**DCTN2 – Dynactin subunit 2 in Homo sapiens (entries 1 to 297 of 1190)**

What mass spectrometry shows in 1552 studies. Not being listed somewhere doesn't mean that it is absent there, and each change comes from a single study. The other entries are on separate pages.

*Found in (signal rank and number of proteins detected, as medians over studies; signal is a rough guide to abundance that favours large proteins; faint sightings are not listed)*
- LPS141 cells | no. 84 of 8200 (1 study)
- trigeminal ganglion | no. 110 of 2300 (1 study)
- lung microvascular endothelial cells | no. 170 of 4600 (1 study)
- induced neurons | no. 200 of 5900 (5 studies, 140 to 730)
- COR-L24 cells | no. 240 of 8500 (1 study)
- TIG-3 cells | no. 230 of 6700 (1 study)
- SNU-387 cells | no. 220 of 6300 (2 studies, 72 to 370)
- HCA2 fibroblasts | no. 130 of 2000 (1 study)
- medulloblastoma tumor | no. 280 of 8300 (1 study)
- premotor cortex | no. 200 of 3700 (1 study)
- dermis | no. 160 of 2300 (3 studies, 120 to 950)
- motor cortex | no. 190 of 3000 (1 study)
- dental pulp stem cells | no. 230 of 4400 (1 study)
- medulloblastoma | no. 310 of 7700 (2 studies, 260 to 360)
- iPSC-derived dopaminergic neurons | no. 350 of 8800 (1 study)
- TT cells | no. 340 of 8100 (1 study)
- U-87 MG cells | no. 340 of 7400 (3 studies, 320 to 570)
- mitral valve | no. 220 of 3000 (1 study)
- iPSC-derived neural cells | no. 360 of 8300 (1 study)
- synovial fibroblasts | no. 250 of 4100 (2 studies, 190 to 320)
- colon submucosa/wall | no. 220 of 3000 (1 study)
- cortical organoids | no. 300 of 4800 (5 studies, 160 to 440)
- dorsolateral prefrontal cortex | no. 230 of 2800 (1 study)
- HGEK-16 gingival keratinocytes (Homo sapiens with Aggregatibacter aphrophilus with Aggregatibacter actinomycetemcomitans) | no. 250 of 3300 (1 study)
- BeWo b30 cells | no. 280 of 4000 (1 study)
- iPSC-derived midbrain dopaminergic neurons | no. 380 of 6800 (2 studies, 360 to 390)
- substantia nigra | no. 260 of 3200 (4 studies, 140 to 470)
- HGEK-16 gingival keratinocytes (Homo sapiens with Aggregatibacter aphrophilus) | no. 270 of 3300 (1 study)
- HGEK-16 gingival keratinocytes | no. 260 of 3100 (1 study)
- middle temporal gyrus | no. 270 of 3200 (1 study)
- VL-17A cells | no. 370 of 6100 (1 study)
- pheochromocytoma cells | no. 290 of 3600 (1 study)
- aortic smooth muscle cells | no. 350 of 5300 (1 study)
- 1321N1 cells | no. 500 of 11000 (1 study)
- HUVEC-CS cells | no. 380 of 5900 (1 study)
- stem cell-derived islets | no. 340 of 4700 (1 study)
- buccal epithelial cells | no. 100 of 440 (1 study)
- cartilage chondrocytes | no. 280 of 3100 (1 study)
- iPSC-derived astrocytes (Homo sapiens with JC polyomavirus) | no. 440 of 7600 (1 study)
- BJ-5ta cells | no. 410 of 6400 (1 study)
- telencephalic organoids | no. 390 of 5900 (1 study)
- myoblasts (Homo sapiens with Zika virus) | no. 290 of 3300 (1 study)
- ReN-derived astrocytes | no. 250 of 2300 (1 study)
- HGEK-16 gingival keratinocytes (Homo sapiens with Aggregatibacter actinomycetemcomitans) | no. 300 of 3300 (1 study)
- sensorimotor cortex | no. 290 of 3200 (1 study)
- cortical neurons | no. 240 of 2200 (1 study)
- cholangiocytes | no. 450 of 7500 (1 study)
- HFFF-TERT fibroblasts (Homo sapiens with human cytomegalovirus) | no. 400 of 5800 (1 study)
- lentoid bodies | no. 490 of 8700 (1 study)
- glioblastoma tumor | no. 290 of 3100 (1 study)
- platelets | no. 290 of 3100 (7 studies, 230 to 590)
- dermal microvascular endothelial cells | no. 430 of 6700 (2 studies, 360 to 500)
- iPSC-derived neuronal cells | no. 460 of 7600 (1 study)
- neural retina | no. 150 of 810 (1 study)
- pericytes (Homo sapiens with Severe acute respiratory syndrome coronavirus 2) | no. 430 of 6500 (1 study)
- coronary artery smooth muscle cells | no. 340 of 3800 (1 study)
- coronary artery endothelial cells | no. 340 of 3900 (4 studies, 180 to 600)
- pluripotent stem cell-derived neurons | no. 350 of 4100 (1 study)
- pericytes (Homo sapiens with Human immunodeficiency virus 1 with Severe acute respiratory syndrome coronavirus 2) | no. 450 of 6500 (1 study)
- paraganglioma | no. 320 of 3500 (1 study)
- HK-2 cells (Homo sapiens with Severe acute respiratory syndrome coronavirus 2) | no. 370 of 4300 (1 study)
- NB1 cells | no. 510 of 8300 (2 studies, 460 to 570)
- GSC456 glioblastoma stem cells | no. 470 of 7000 (1 study)
- SKOV3-IP1 cells | no. 450 of 6300 (1 study)
- iris | no. 300 of 2800 (1 study)
- neurons | no. 430 of 5800 (1 study)
- QBI-293 cells | no. 480 of 7000 (1 study)
- fibroblasts (Homo sapiens with human cytomegalovirus) | no. 470 of 6600 (1 study)
- SaOS-2 cells | no. 490 of 7000 (1 study)
- lymph node perfusate | no. 230 of 1500 (1 study)
- olfactory neuroepithelial cells | no. 320 of 2900 (1 study)
- DAOY cells | no. 460 of 5900 (2 studies, 450 to 460)
- JeKo-1 cells | no. 440 of 5500 (1 study)
- double-positive cells | no. 450 of 5800 (1 study)
- MNT-1 cells | no. 450 of 5800 (2 studies, 280 to 630)
- MDA-MB-231-LM2 cells | no. 450 of 5600 (1 study)
- perirhinal cortex | no. 420 of 4900 (1 study)
- lung endothelial cells | no. 560 of 8500 (1 study)
- bronchial epithelial cells (Homo sapiens with Severe acute respiratory syndrome coronavirus 2) | no. 440 of 5400 (1 study)
- mesangial cells | no. 500 of 6800 (1 study)
- WI-38 cells | no. 310 of 2500 (1 study)
- K029A cells | no. 500 of 6600 (1 study)
- kidney tubular epithelial cells | no. 600 of 9200 (1 study)
- cerebral cortex | no. 420 of 4600 (6 studies, 350 to 720)
- cardiac endothelial cells | no. 570 of 8400 (1 study)
- bronchial epithelial cells (Homo sapiens with Severe acute respiratory syndrome-related coronavirus) | no. 460 of 5400 (1 study)
- luminal progenitor cells | no. 480 of 5800 (1 study)
- myoblasts | no. 330 of 2700 (2 studies, 320 to 330)
- peripheral blood mononuclear cells | no. 480 of 5900 (5 studies, 350 to 1200)
- MOLT-4 cells | no. 480 of 5600 (2 studies, 450 to 500)
- pancreatic neuroendocrine neoplasm | no. 530 of 7000 (1 study)
- EBC-1 cells | no. 450 of 5000 (2 studies, 290 to 610)
- Flp-In 293 cells | no. 560 of 7700 (1 study)
- cerebral organoids | no. 480 of 5400 (9 studies, middle half 410 to 590)
- hTERT RPE-1 cells | no. 550 of 7100 (3 studies, 480 to 640)
- bone marrow mesenchymal stromal cells | no. 450 of 4800 (2 studies, 340 to 560)
- A1847 cells | no. 430 of 4400 (1 study)
- kidney endothelial cells | no. 600 of 8500 (1 study)
- RPE1 cells | no. 400 of 3800 (4 studies, 340 to 520)
- OVSAHO cells | no. 460 of 5000 (1 study)
- dermal lymphatic endothelial cells | no. 450 of 4600 (1 study)
- A549-hACE2 cells (Homo sapiens with Severe acute respiratory syndrome coronavirus 2) | no. 540 of 6700 (1 study)
- KYSE-270 cells | no. 600 of 8300 (1 study)
- trophectoderm stem cells | no. 360 of 3000 (1 study)
- hippocampal graft (Homo sapiens with Mus musculus) | no. 580 of 7600 (1 study)
- blood outgrowth endothelial cells | no. 600 of 8300 (1 study)
- Purkinje cells | no. 390 of 3400 (1 study)
- HEK293T cells (Homo sapiens with Severe acute respiratory syndrome coronavirus 2) | no. 480 of 5200 (1 study)
- dermal fibroblasts | no. 490 of 5300 (10 studies, middle half 270 to 650)
- liver endothelial cells | no. 610 of 8400 (1 study)
- NIH:OVCAR-3 cells | no. 470 of 4900 (1 study)
- bone marrow stromal stem cells | no. 410 of 3700 (1 study)
- brain endothelial cells | no. 620 of 8500 (1 study)
- brain microvascular endothelial cells | no. 470 of 4900 (5 studies, 330 to 840)
- hippocampus | no. 440 of 4100 (4 studies, 330 to 650)
- A549-hACE2 cells | no. 560 of 6700 (1 study)
- mesenchymal stem cells | no. 470 of 4800 (4 studies, 430 to 540)
- microglia | no. 580 of 7200 (1 study)
- differentiated neural progenitor cells | no. 530 of 5900 (1 study)
- aortic endothelial cells | no. 540 of 6100 (2 studies, 500 to 580)
- valve interstitial cells | no. 600 of 7600 (1 study)
- AGS cells | no. 500 of 5300 (3 studies, 460 to 710)
- pancreatic β-like cell spheroids | no. 340 of 2400 (1 study)
- skin organoid epidermis | no. 590 of 7100 (1 study)
- brain | no. 480 of 4700 (5 studies, 250 to 960)
- astrocytes | no. 440 of 4000 (3 studies, 350 to 660)
- BT40 cells | no. 480 of 4600 (1 study)
- HEK293A cells | no. 470 of 4400 (1 study)
- intestinal epithelial cell monolayers | no. 530 of 5500 (1 study)
- T-REx-293 cells | no. 600 of 7100 (2 studies, 520 to 680)
- parietal cortex | no. 430 of 3700 (1 study)
- gingival fibroblasts (Homo sapiens with Human alphaherpesvirus 1) | no. 520 of 5200 (1 study)
- ERα-CALUX cells | no. 490 of 4700 (1 study)
- LNCaP AI cells | no. 590 of 6700 (1 study)
- frontal cortex | no. 430 of 3500 (6 studies, 270 to 890)
- low-grade serous ovarian carcinoma cell lines | no. 530 of 5500 (1 study)
- CHME3 cells | no. 440 of 3800 (1 study)
- pancreatic islets | no. 500 of 4700 (3 studies, 440 to 1200)
- cancer-associated fibroblasts | no. 590 of 6700 (2 studies, 380 to 810)
- neuroepithelial stem cells | no. 410 of 3200 (1 study)
- mobilized peripheral blood CD34+ cells | no. 660 of 8300 (1 study)
- leukemic stem/progenitor cells | no. 640 of 7800 (1 study)
- CaOV3 cells | no. 520 of 5000 (1 study)
- MDA-MB-436 cells | no. 300 of 1600 (1 study)
- kidney organoids | no. 460 of 3800 (2 studies, 450 to 460)
- skin fibroblasts | no. 470 of 4100 (9 studies, middle half 410 to 540)
- occipital cortex | no. 460 of 3800 (1 study)
- pancreatic duct-like organoids | no. 530 of 5200 (2 studies, 490 to 570)
- OKF6/TERT1 cells | no. 480 of 4100 (1 study)
- tumor | no. 590 of 6200 (1 study)
- ES-2 cells | no. 520 of 4800 (1 study)
- meibomian gland carcinoma cells | no. 460 of 3800 (1 study)
- HEK293 Flp-In cells | no. 690 of 8400 (1 study)
- liver sinusoidal endothelial cells | no. 620 of 6800 (1 study)
- medulla oblongata | no. 400 of 2900 (1 study)
- iPSC-derived podocytes | no. 440 of 3400 (1 study)
- choroid plexus organoids | no. 600 of 6300 (1 study)
- DU145 cells | no. 590 of 6200 (2 studies, 450 to 730)
- synovial membrane | no. 630 of 7000 (1 study)
- articular chondrocytes | no. 640 of 7200 (1 study)
- entorhinal cortex | no. 520 of 4800 (1 study)
- infrarenal aorta | no. 370 of 2300 (1 study)
- KGN cells | no. 490 of 4100 (3 studies, 290 to 500)
- SK-N-BE(2) cells | no. 620 of 6600 (2 studies, 570 to 670)
- neural progenitor cells | no. 580 of 5700 (5 studies, 310 to 920)
- Patu-T cells | no. 410 of 2800 (1 study)
- skeletal muscle myotubes | no. 450 of 3400 (2 studies, 340 to 560)
- Ewing sarcoma cells | no. 660 of 7300 (1 study)
- MRC-5 cells (Homo sapiens with Simian adenovirus Y25 with Severe acute respiratory syndrome coronavirus 2) | no. 600 of 5900 (1 study)
- mammary xenograft tumor (Homo sapiens with Mus musculus) | no. 700 of 8100 (1 study)
- temporal cortex | no. 540 of 4800 (2 studies, 480 to 600)
- pancreatic cancer cell lines | no. 460 of 3500 (1 study)
- HFF-1 cells (Homo sapiens with Human betaherpesvirus 5) | no. 560 of 5100 (1 study)
- endothelial colony forming cells | no. 720 of 8300 (1 study)
- HUVEC | no. 610 of 6000 (7 studies, 260 to 1500)
- EA.hy926 cells | no. 700 of 7900 (2 studies, 480 to 930)
- T47D cells | no. 520 of 4300 (8 studies, middle half 460 to 700)
- differentiated neurons | no. 450 of 3200 (1 study)
- GAMG cells | no. 660 of 7000 (2 studies, 530 to 800)
- astrocytes (Homo sapiens with Severe acute respiratory syndrome coronavirus 2) | no. 600 of 5600 (1 study)
- OVCAR-8 cells | no. 620 of 6000 (3 studies, 230 to 660)
- exocrine pancreas | no. 610 of 5800 (2 studies, 570 to 640)
- A-498 cells | no. 580 of 5300 (2 studies, 560 to 610)
- H1299 cells | no. 680 of 7300 (3 studies, 680 to 1100)
- ECRF24 cells | no. 460 of 3300 (1 study)
- brain organoids (Homo sapiens with Oropouche virus) | no. 580 of 5200 (1 study)
- SiHa cells (Homo sapiens with Human papillomavirus type 16) | no. 510 of 3900 (1 study)
- HFF-1 cells | no. 560 of 4700 (4 studies, 400 to 1300)
- HFF-1 cells (Homo sapiens with Monkeypox virus) | no. 450 of 3000 (1 study)
- AC16 cells (Homo sapiens with Severe acute respiratory syndrome coronavirus 2) | no. 540 of 4400 (1 study)
- iPSC-derived myoblasts | no. 620 of 5700 (1 study)
- ARPE-19 cells | no. 660 of 6600 (2 studies, 520 to 800)
- cancer cell lines | no. 680 of 6900 (2 studies, 470 to 900)
- right atrium | no. 590 of 5200 (2 studies, 520 to 660)
- 2-cell embryo | no. 640 of 6100 (1 study)
- H1792 cells | no. 440 of 2900 (1 study)
- SCC61 cells | no. 470 of 3300 (1 study)
- U2OS cells | no. 580 of 5000 (19 studies, middle half 440 to 800)
- WM239A cells | no. 700 of 7200 (1 study)
- monocyte-derived macrophages | no. 510 of 3900 (10 studies, middle half 400 to 790)
- U1 cells (Homo sapiens with Human immunodeficiency virus 1) | no. 660 of 6400 (1 study)
- lymphoma cell lines | no. 790 of 9100 (1 study)
- NCH82 cells | no. 420 of 2600 (1 study)
- organotypic epidermis | no. 680 of 6700 (1 study)
- IGROV1 cells | no. 600 of 5200 (1 study)
- frontal lobe | no. 460 of 3000 (1 study)
- adrenal medulla | no. 410 of 2400 (1 study)
- SK-OV-3 cells | no. 490 of 3400 (6 studies, 140 to 1100)
- left ventricle | no. 600 of 5000 (5 studies, 530 to 1100)
- amygdala | no. 350 of 1700 (1 study)
- SK-N-SH cells (Homo sapiens with Severe acute respiratory syndrome coronavirus 2) | no. 580 of 4600 (1 study)
- carotid atherosclerotic plaque | no. 470 of 3000 (2 studies, 330 to 610)
- KURAMOCHI cells | no. 610 of 5100 (1 study)
- CD34+ hematopoietic stem/progenitor cells | no. 710 of 7000 (1 study)
- iPSC-derived macrophages | no. 580 of 4500 (4 studies, 320 to 630)
- Ewing sarcoma xenograft tumors (Homo sapiens with Mus musculus) | no. 640 of 5600 (1 study)
- N/TERT keratinocytes | no. 590 of 4700 (1 study)
- hESC-derived organoids | no. 730 of 7200 (1 study)
- C-28/I2 cells | no. 530 of 3800 (1 study)
- Panc-1 cells | no. 640 of 5600 (8 studies, middle half 520 to 720)
- SK-N-BE(2)-C cells | no. 590 of 4700 (1 study)
- OPM-2 cells | no. 780 of 8100 (1 study)
- white matter | no. 390 of 2000 (6 studies, 270 to 520)
- SH-SY5Y cells | no. 730 of 7100 (16 studies, middle half 540 to 920)
- internal thoracic artery endothelial cells | no. 480 of 3000 (1 study)
- HFFF2 cells | no. 710 of 6700 (1 study)
- LNCaP-abl cells | no. 380 of 1900 (1 study)
- cerebellum | no. 540 of 3700 (5 studies, 470 to 1600)
- adipose tissue mast cells | no. 480 of 3000 (1 study)
- hepatic stellate cells | no. 700 of 6400 (1 study)
- SNU-C5 cells (Homo sapiens with Escherichia coli) | no. 840 of 9100 (1 study)
- AC16 cells | no. 710 of 6500 (2 studies, 610 to 810)
- SNU-C5 cells | no. 790 of 8000 (1 study)
- MD55A3 cells | no. 770 of 7700 (1 study)
- RC-K8 cells | no. 780 of 7800 (1 study)
- Tig120 fibroblasts | no. 520 of 3500 (1 study)
- IMR-90 cells | no. 770 of 7500 (1 study)
- air-liquid interface bronchial epithelial cultures (Homo sapiens with Rhinovirus C) | no. 390 of 1900 (1 study)
- temporal lobe | no. 550 of 3800 (1 study)
- germinal vesicle oocytes | no. 690 of 6000 (1 study)
- MCF7 and T47D cells | no. 770 of 7400 (1 study)
- epidermis of skin equivalent | no. 540 of 3700 (1 study)
- cortical plate | no. 460 of 2600 (1 study)
- OVCAR-3 cells | no. 770 of 7300 (3 studies, 420 to 1900)
- skin mast cells | no. 490 of 2900 (1 study)
- U251 cells | no. 660 of 5400 (3 studies, 660 to 720)
- NB4 cells | no. 630 of 4900 (2 studies, 440 to 820)
- BT-549 cells | no. 690 of 5900 (4 studies, 64 to 1400)
- bone marrow mesenchymal progenitor cells | no. 530 of 3500 (1 study)
- cultured adipocytes | no. 700 of 6000 (1 study)
- fibroblasts (Homo sapiens with Murine respirovirus) | no. 780 of 7300 (1 study)
- Huh7 cells (Homo sapiens with SARS coronavirus) | no. 730 of 6500 (1 study)
- neural stem cells | no. 830 of 8400 (2 studies, 770 to 900)
- CA1 region of hippocampus | no. 660 of 5300 (1 study)
- colon cancer cells | no. 710 of 6100 (1 study)
- 1BR3-hTERT cells | no. 780 of 7400 (1 study)
- A2780 cells | no. 710 of 6100 (4 studies, 350 to 1300)
- testis | no. 570 of 3900 (2 studies, 520 to 620)
- MAST109 cells | no. 850 of 8700 (1 study)
- HFFF2 cells (Homo sapiens with Human betaherpesvirus 5) | no. 760 of 6800 (1 study)
- glomeruli | no. 370 of 1600 (3 studies, 350 to 510)
- subcutaneous adipose tissue | no. 510 of 3100 (4 studies, 370 to 660)
- RPTEC/TERT1 cells | no. 530 of 3300 (2 studies, 490 to 570)
- SK-N-SH cells (Homo sapiens with Japanese encephalitis virus) | no. 520 of 3200 (1 study)
- A549 cells (Homo sapiens with Simian adenovirus Y25 with Severe acute respiratory syndrome coronavirus 2) | no. 740 of 6400 (1 study)
- SK-MEL-28 cells | no. 770 of 7000 (2 studies, 620 to 930)
- left atrium | no. 670 of 5300 (1 study)
- blastocyst | no. 700 of 5800 (1 study)
- 293T cells (Homo sapiens with Severe acute respiratory syndrome coronavirus 2) | no. 810 of 7600 (1 study)
- ACHN cells | no. 540 of 3400 (1 study)
- endothelial cells | no. 480 of 2700 (2 studies, 340 to 630)
- hCMEC/D3 cells | no. 700 of 5500 (2 studies, 580 to 820)
- HEK293T cells | no. 660 of 4900 (49 studies, middle half 440 to 820)
- brainstem organoids | no. 520 of 3000 (1 study)
- teratoma | no. 550 of 3400 (1 study)
- colon goblet cells | no. 780 of 6800 (1 study)
- heart left ventricle | no. 530 of 3100 (5 studies, 490 to 950)
- MDA-MB-415 cells | no. 600 of 4000 (1 study)
- blood platelets | no. 420 of 1900 (3 studies, 240 to 520)
- mature monocyte-derived dendritic cells | no. 590 of 3800 (1 study)
- mature monocyte-derived dendritic cells (Homo sapiens with human herpesvirus 1) | no. 580 of 3800 (1 study)
- prostate cancer cells | no. 810 of 7100 (3 studies, 190 to 1500)
- Hs68 cells | no. 330 of 1200 (1 study)
- NALM-6 cells | no. 870 of 8100 (1 study)
- adrenal gland | no. 760 of 6300 (3 studies, 550 to 1200)
- kidney tubulointerstitium | no. 800 of 6800 (1 study)
- SW480 cells | no. 790 of 6700 (8 studies, middle half 720 to 1300)
- femoral artery | no. 580 of 3600 (1 study)
- prostate | no. 490 of 2500 (3 studies, 460 to 970)
- monocyte-derived mature dendritic cells | no. 600 of 3900 (1 study)
- Jurkat cells | no. 730 of 5600 (19 studies, middle half 640 to 1000)
- pancreatic tumor | no. 690 of 5100 (4 studies, 570 to 700)
- bronchial epithelial cells | no. 590 of 3700 (3 studies, 450 to 1100)
- dental pulp | no. 290 of 870 (1 study)
- outer foreskin | no. 240 of 600 (1 study)
- retina | no. 620 of 4100 (2 studies, 360 to 890)
- Mast97 cells | no. 920 of 8700 (1 study)